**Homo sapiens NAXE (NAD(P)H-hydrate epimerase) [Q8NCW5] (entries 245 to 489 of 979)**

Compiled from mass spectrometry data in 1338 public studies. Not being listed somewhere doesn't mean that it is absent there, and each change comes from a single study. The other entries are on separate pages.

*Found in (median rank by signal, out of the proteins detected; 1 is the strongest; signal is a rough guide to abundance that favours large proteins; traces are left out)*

- white matter; no. 790 of 2600 (5 studies, 490 to 900)
- Jurkat cells; no. 1200 of 5900 (18 studies, middle half 920 to 1300)
- sputum; no. 660 of 1800 (2 studies, 550 to 770)
- liver; no. 1100 of 4700 (21 studies, middle half 960 to 1600)
- oocytes; no. 690 of 1900 (1 study)
- CD8+ CAR-T cells; no. 1300 of 6400 (1 study)
- UPMM3 cells; no. 910 of 3200 (1 study)
- high-grade glioma; no. 940 of 3500 (2 studies, 680 to 1200)
- CD4+ T cells; no. 1400 of 7700 (3 studies, 1300 to 2300)
- SW480 cells; no. 1300 of 6500 (9 studies, middle half 1100 to 1600)
- myotubes; no. 1100 of 4800 (1 study)
- kidney tubules; no. 1100 of 5000 (1 study)
- hippocampus; no. 1000 of 4100 (4 studies, 810 to 2200)
- myocardium; no. 860 of 2800 (1 study)
- SeAx cells; no. 960 of 3500 (1 study)
- HCT116 cells; no. 1200 of 5100 (34 studies, middle half 950 to 1500)
- MKL-1 cells (Homo sapiens with Merkel cell polyomavirus); no. 1000 of 3900 (1 study)
- SUIT-2.028 cells; no. 680 of 1700 (1 study)
- SK-N-SH cells (Homo sapiens with West Nile virus); no. 920 of 3200 (1 study)
- MCF-7 cells; no. 1100 of 4600 (33 studies, middle half 670 to 1400)
- cerebral cortex; no. 1200 of 5500 (5 studies, 730 to 1900)
- N/TERT keratinocytes; no. 1100 of 4700 (1 study)
- PL45 cells; no. 820 of 2500 (1 study)
- PNT1A cells; no. 1200 of 5300 (1 study)
- temporal artery; no. 1100 of 4200 (1 study)
- cultured cancer cells; no. 1500 of 8300 (1 study)
- skeletal muscle; no. 760 of 2100 (16 studies, middle half 580 to 870)
- 293T cells (Homo sapiens with Severe acute respiratory syndrome coronavirus 2); no. 1400 of 7600 (1 study)
- organotypic epidermis; no. 1300 of 6700 (1 study)
- red blood cells; no. 480 of 840 (3 studies, 300 to 510)
- thyroid gland; no. 1100 of 4100 (2 studies, 720 to 1400)
- SCC13 cells; no. 1100 of 4400 (1 study)
- 3D intestinal model; no. 540 of 1100 (1 study)
- cerebral organoids; no. 1300 of 5700 (8 studies, middle half 690 to 1500)
- HaCaT cells; no. 1000 of 3900 (7 studies, 320 to 1300)
- HL-60 cells; no. 1200 of 5400 (5 studies, 990 to 2000)
- pancreatic cancer cell lines; no. 990 of 3500 (1 study)
- induced hepatocytes; no. 1300 of 5900 (1 study)
- SK-N-SH cells (Homo sapiens with Japanese encephalitis virus); no. 940 of 3200 (1 study)
- lens; no. 500 of 880 (2 studies, 410 to 580)
- RKO cells; no. 1300 of 6500 (6 studies, 190 to 2700)
- U2OS cells; no. 1200 of 5000 (19 studies, middle half 1000 to 1500)
- air-liquid interface bronchial epithelial cultures (Homo sapiens with Rhinovirus C); no. 740 of 1900 (1 study)
- SK-N-SH cells; no. 970 of 3300 (1 study)
- H1792 cells; no. 900 of 2900 (1 study)
- iPSC-derived endothelial cells; no. 1400 of 6700 (1 study)
- B-ALL cells; no. 720 of 1800 (1 study)
- OCI-AML3 cells; no. 1100 of 4300 (3 studies, 690 to 1200)
- ChiPS4 cells; no. 1000 of 3900 (1 study)
- SNU-475 cells; no. 540 of 1000 (1 study)
- lymph node perfusate; no. 650 of 1500 (1 study)
- infrarenal aorta; no. 820 of 2300 (1 study)
- skin organoid epidermis; no. 1400 of 7100 (1 study)
- Huh7 xenograft tumor (Homo sapiens with Mus musculus); no. 1100 of 4400 (1 study)
- bone marrow mesenchymal stromal cells; no. 1200 of 4800 (2 studies, 1100 to 1300)
- breast; no. 1100 of 4200 (4 studies, 850 to 2500)
- epidermis of skin equivalent; no. 1000 of 3700 (1 study)
- NT2-D1 cells; no. 1200 of 4800 (1 study)
- tumor; no. 1400 of 6200 (1 study)
- pancreatic islets; no. 1200 of 4700 (3 studies, 870 to 1500)
- HepAD38 cells; no. 1100 of 4400 (1 study)
- lung; no. 1100 of 4000 (8 studies, middle half 1000 to 1600)
- LGG275 astrocytoma cells; no. 1300 of 5300 (1 study)
- pancreatic stellate cells; no. 910 of 2800 (2 studies, 740 to 1100)
- ovarian clear cell carcinoma cells; no. 1400 of 6100 (1 study)
- diffuse intrinsic pontine glioma cells; no. 880 of 2600 (1 study)
- colorectal adenoma; no. 1400 of 6300 (2 studies, 980 to 1800)
- CD4+CCR6+ T cells; no. 1200 of 5000 (1 study)
- lentoid bodies; no. 1600 of 8700 (1 study)
- bronchoalveolar lavage fluid; no. 760 of 1900 (2 studies, 530 to 990)
- U251 cells; no. 1300 of 5400 (3 studies, 1200 to 1800)
- RERF-LC-KJ cells; no. 1000 of 3300 (1 study)
- A549-ACE2 cells (Homo sapiens with Severe acute respiratory syndrome coronavirus 2); no. 1300 of 5700 (3 studies, 1200 to 3300)
- H4 cells; no. 1300 of 5100 (1 study)
- MRC-5 cells (Homo sapiens with Simian adenovirus Y25 with Severe acute respiratory syndrome coronavirus 2); no. 1400 of 5900 (1 study)
- RD cells; no. 1600 of 7700 (2 studies, 980 to 2100)
- type 2 skeletal muscle fibers; no. 770 of 1900 (1 study)
- intestinal epithelial cell monolayers; no. 1300 of 5500 (1 study)
- NCI-H660 cells; no. 1700 of 9500 (1 study)
- ME-1 cells; no. 1300 of 5800 (1 study)
- BT40 cells; no. 1200 of 4600 (1 study)
- SKM-1 cells; no. 1400 of 6000 (1 study)
- A549-ACE2 cells (Homo sapiens with Severe acute respiratory syndrome-related coronavirus); no. 1300 of 5700 (1 study)
- UT-7 cells; no. 1400 of 5900 (1 study)
- RT-112 cells; no. 900 of 2600 (2 studies, 880 to 930)
- appendix; no. 800 of 2000 (1 study)
- C3A cells; no. 1000 of 3400 (1 study)
- kidney organoids; no. 1100 of 3800 (2 studies, 670 to 1500)
- colorectal tumor; no. 1300 of 5100 (4 studies, 780 to 1400)
- intervertebral disc; no. 670 of 1400 (1 study)
- SET-2 cells; no. 1400 of 5900 (1 study)
- iPSC-derived cardiomyocytes; no. 1200 of 4600 (6 studies, 880 to 1800)
- cerebrospinal fluid; no. 590 of 1100 (11 studies, middle half 480 to 680)
- OECM-1 cells; no. 1500 of 6700 (1 study)
- RS4;11 cells; no. 1400 of 5800 (1 study)
- 293T cells; no. 1300 of 5400 (2 studies, 1200 to 1400)
- lung tumor; no. 1200 of 4700 (5 studies, 840 to 2300)
- skull; no. 1300 of 5100 (1 study)
- tear fluid; no. 950 of 2700 (6 studies, 470 to 990)
- SK-N-BE(2) cells; no. 1500 of 6600 (2 studies)
- cardiac organoids; no. 1300 of 5200 (2 studies, 980 to 1700)
- cartilage chondrocytes; no. 1000 of 3100 (1 study)
- kidney; no. 1000 of 3000 (9 studies, middle half 830 to 1300)
- BT-549 cells; no. 1400 of 5900 (4 studies, 930 to 1500)
- UPMD2 cells; no. 1000 of 3200 (1 study)
- LPS141 cells; no. 1500 of 6600 (1 study)
- glioblastoma stem cells; no. 1000 of 2900 (2 studies, 930 to 1100)
- A549-ACE2 cells; no. 1400 of 5700 (3 studies, 1200 to 3300)
- H1975 cells; no. 1000 of 3000 (1 study)
- A673 cells; no. 1400 of 5900 (2 studies, 880 to 2000)
- LX-2 cells; no. 1600 of 7300 (2 studies, 980 to 2200)
- skeletal muscle fibers; no. 890 of 2300 (4 studies, 690 to 1400)
- iPSC-derived retinal pigment epithelium; no. 1600 of 7600 (1 study)
- OE19 cells; no. 1100 of 3200 (1 study)
- JSQ-3 cells; no. 1100 of 3300 (1 study)
- SUM159PT cells; no. 1400 of 5600 (5 studies, 1100 to 2600)
- HepG2 cells; no. 1500 of 6200 (19 studies, middle half 1100 to 2100)
- OVCAR-8 cells; no. 1500 of 6300 (2 studies, 1100 to 1900)
- hepatocyte-like cells; no. 1100 of 3300 (1 study)
- AMO-1 cells; no. 1200 of 3900 (2 studies, 1100 to 1300)
- BT-20 cells; no. 1500 of 6000 (2 studies, 360 to 2600)
- HEL92.1.7 cells; no. 1400 of 5800 (1 study)
- lymph node; no. 850 of 2000 (1 study)
- HK-2 cells; no. 1300 of 4600 (2 studies, 1100 to 1500)
- fibroblasts (Homo sapiens with human cytomegalovirus); no. 1500 of 6600 (1 study)
- NUGC cells; no. 900 of 2200 (1 study)
- RPTEC/TERT1 cells; no. 980 of 2700 (1 study)
- anus; no. 960 of 2600 (1 study)
- head and neck squamous cell carcinoma tumor; no. 1800 of 9200 (1 study)
- SIG-M5 cells; no. 1500 of 5800 (1 study)
- aortic valve; no. 1200 of 3800 (1 study)
- 3D intestinal model (Homo sapiens with Entamoeba histolytica); no. 670 of 1200 (1 study)
- hepatocytes; no. 1100 of 3500 (7 studies, 1000 to 2300)
- amnion; no. 880 of 2100 (1 study)
- adipose tissue mast cells; no. 1000 of 3000 (1 study)
- SK-N-SH cells (Homo sapiens with Severe acute respiratory syndrome coronavirus 2); no. 1300 of 4600 (1 study)
- PL-21 cells; no. 1500 of 5700 (1 study)
- pancreas; no. 980 of 2600 (6 studies, 55 to 1100)
- breast tumor; no. 1200 of 4100 (7 studies, 650 to 1800)
- urothelial cells; no. 1700 of 7500 (1 study)
- differentiated neural progenitor cells; no. 1500 of 5900 (1 study)
- colon; no. 1300 of 4400 (7 studies, 580 to 1800)
- hTERT RPE-1 cells; no. 1600 of 7100 (3 studies, 1400 to 2000)
- skull bone marrow; no. 1300 of 4300 (1 study)
- MV4-11 cells; no. 1600 of 6300 (6 studies, 900 to 1900)
- SK-OV-3 cells; no. 1200 of 3900 (5 studies, 1000 to 2700)
- visceral adipose tissue; no. 850 of 1900 (2 studies, 490 to 1200)
- urothelial cells (Homo sapiens with BK polyomavirus); no. 1700 of 7500 (1 study)
- DKFZ-BT40 cells; no. 1500 of 5600 (1 study)
- BJ fibroblasts; no. 980 of 2500 (1 study)
- SNU-423 cells; no. 1600 of 6600 (1 study)
- SK-HEP-1 cells; no. 1200 of 3600 (1 study)
- patient-derived tumoroids; no. 1600 of 6600 (1 study)
- cultured adipocytes; no. 1500 of 6000 (1 study)
- Huh7 cells (Homo sapiens with SARS coronavirus); no. 1600 of 6500 (1 study)
- iPSC-derived midbrain progenitor cells; no. 1600 of 6700 (1 study)
- colon submucosa/wall; no. 1100 of 3000 (1 study)
- NCI-H1975 cells; no. 1500 of 5500 (2 studies, 1000 to 2000)
- NB4 cells; no. 1400 of 4900 (2 studies, 990 to 1800)
- HFF-1 cells; no. 1500 of 5400 (3 studies, 1200 to 2200)
- transplanted colon organoids; no. 1400 of 4700 (1 study)
- cancer cell lines; no. 1700 of 6900 (2 studies, 680 to 2700)
- CD4+ CAR-T cells; no. 1400 of 5100 (1 study)
- vertebra; no. 1500 of 5700 (1 study)
- EOL-1 cells; no. 1500 of 5900 (1 study)
- ovarian carcinoma; no. 1300 of 4400 (1 study)
- GAMG cells; no. 1700 of 7000 (2 studies, 1100 to 2300)
- HPDE cells; no. 1000 of 2500 (1 study)
- iPSC-derived neural cells; no. 1900 of 8300 (1 study)
- skin mast cells; no. 1100 of 2900 (1 study)
- SK-MEL-147 cells; no. 1800 of 8000 (1 study)
- brown adipocytes; no. 1100 of 3100 (1 study)
- induced neurons; no. 1600 of 5900 (5 studies, 390 to 3700)
- type 1 skeletal muscle fibers; no. 890 of 1900 (1 study)
- OKF6/TERT1 cells; no. 1300 of 4100 (1 study)
- A431/CCKBR cells; no. 1200 of 3500 (1 study)
- WaGa cells (Homo sapiens with Merkel cell polyomavirus); no. 1300 of 4200 (1 study)
- enteroids; no. 1600 of 6300 (1 study)
- colon mucosa; no. 1300 of 3700 (4 studies, 1100 to 1700)
- HFFF-TERT fibroblasts; no. 1700 of 6900 (2 studies, 1500 to 1900)
- iPSC-derived neuronal cells; no. 1800 of 7600 (1 study)
- HMC3 cells; no. 1800 of 8100 (2 studies, 740 to 3000)
- BE(2)-C cells; no. 1500 of 5400 (2 studies, 1100 to 2000)
- colorectal cancer organoids; no. 1600 of 6200 (3 studies, 1400 to 2100)
- HBEC3-KT cells; no. 1400 of 4600 (1 study)
- MOLT-4 cells; no. 1600 of 5600 (2 studies, 1200 to 1900)
- H226 cells; no. 1200 of 3100 (1 study)
- SK-N-BE(2) cells (Homo sapiens with Human alphaherpesvirus 3); no. 1600 of 5600 (1 study)
- mitral valve; no. 1100 of 3000 (1 study)
- triple-negative breast cancer cells; no. 1000 of 2300 (1 study)
- patient-derived glioblastoma cells; no. 1300 of 4100 (1 study)
- keratinocytes; no. 1400 of 4200 (5 studies, 720 to 2200)
- RPE1 cells; no. 1400 of 4600 (3 studies, 790 to 2100)
- A-498 cells; no. 1500 of 5300 (2 studies, 1500 to 1600)
- medulla oblongata; no. 1100 of 2900 (1 study)
- Patu-T cells; no. 1100 of 2800 (1 study)
- Ramos cells; no. 1600 of 5500 (4 studies, 1100 to 2800)
- neural progenitor cells; no. 1800 of 7300 (3 studies, 970 to 2400)
- DKFZ-BT66 cells; no. 1600 of 5700 (1 study)
- frontal lobe; no. 1200 of 3000 (1 study)
- pericytes (Homo sapiens with Severe acute respiratory syndrome coronavirus 2); no. 1700 of 6500 (1 study)
- SGBS preadipocytes; no. 1100 of 2600 (1 study)
- KG-1a cells; no. 1600 of 6000 (1 study)
- pericytes; no. 1700 of 6500 (1 study)
- HPAF-II cells; no. 1100 of 2700 (3 studies, 430 to 1500)
- brainstem; no. 1400 of 4000 (1 study)
- MRC-5 cells; no. 1500 of 4700 (2 studies, 1300 to 1700)
- HAP1 cells; no. 1800 of 7000 (12 studies, middle half 1500 to 2700)
- prostate cancer organoids; no. 1800 of 7100 (1 study)
- gingiva; no. 810 of 1400 (1 study)
- cardiac fibroblasts; no. 1400 of 3900 (1 study)
- KGN cells; no. 1400 of 4100 (3 studies)
- brain microvascular endothelial cells; no. 1500 of 5100 (4 studies, 1500 to 1700)
- internal thoracic artery endothelial cells; no. 1200 of 3000 (1 study)
- HFFF-TERT fibroblasts (Homo sapiens with Vaccinia virus); no. 1800 of 6900 (2 studies, 1600 to 2000)
- pancreatic tumor; no. 1500 of 5100 (4 studies, 1000 to 2000)
- colon organoids; no. 1300 of 3300 (3 studies, 1000 to 1400)
- hCMEC/D3 cells; no. 1600 of 5500 (2 studies, 1500 to 1700)
- tonsil; no. 1300 of 3600 (2 studies, 1100 to 1500)
- pericytes (Homo sapiens with Human immunodeficiency virus 1 with Severe acute respiratory syndrome coronavirus 2); no. 1800 of 6500 (1 study)
- PLB-985 cells; no. 1700 of 5900 (1 study)
- nasal epithelium ALI culture; no. 1400 of 4300 (1 study)
- SW48 cells; no. 1300 of 3400 (1 study)
- temporal cortex; no. 1500 of 4800 (2 studies, 980 to 2000)
- peripheral blood leukemia cells; no. 1600 of 5600 (3 studies, 1300 to 2500)
- RC-K8 cells; no. 1900 of 7800 (1 study)
- limbal epithelial stem cells; no. 1400 of 4100 (1 study)
- SCC61 cells; no. 1300 of 3300 (1 study)
- H460 cells; no. 1500 of 4800 (2 studies, 1000 to 2000)
- chronic lymphocytic leukemia cells; no. 1300 of 3800 (3 studies, 850 to 1500)
- mesangial cells; no. 1800 of 6800 (1 study)
- OCI-AML5 cells; no. 1700 of 5900 (1 study)
- neuroblastoma cells; no. 1300 of 3800 (1 study)
- prefrontal cortex; no. 880 of 1600 (3 studies, 440 to 1800)
- OCI-AML2 cells; no. 1600 of 5200 (2 studies, 1200 to 2000)
- MOLM-13 cells; no. 1500 of 4800 (4 studies, 810 to 1800)
- CHLA-266 cells; no. 1100 of 2700 (1 study)
- hepatic progenitor cells; no. 1300 of 3400 (1 study)
- nasal epithelium ALI culture (Homo sapiens with Severe acute respiratory syndrome coronavirus 2); no. 1400 of 4300 (1 study)
- nasal secretions; no. 820 of 1400 (1 study)
- Hep3B2.1-7 cells; no. 1800 of 6600 (1 study)
- HT-1080 cells; no. 1800 of 6600 (4 studies, 1400 to 2400)
- iPSC-derived neurons; no. 1800 of 6800 (6 studies, 930 to 2500)
- iris; no. 1200 of 2800 (1 study)
- MDA-MB-436 cells; no. 900 of 1600 (1 study)